Title: Trypanosoma cruzi Tc00.1047053508153.60, Aminopeptidase

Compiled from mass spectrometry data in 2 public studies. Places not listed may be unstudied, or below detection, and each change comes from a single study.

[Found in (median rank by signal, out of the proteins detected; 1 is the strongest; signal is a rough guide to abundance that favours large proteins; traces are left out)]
  amastigotes — rank 410 of 4700 (1 study)
  epimastigotes — rank 640 of 7500 (1 study)
  trypomastigotes — rank 490 of 3400 (1 study)
  cultured cells — rank 890 of 1900 (1 study)
  cultured cells — rank 1000 of 1900 (1 study)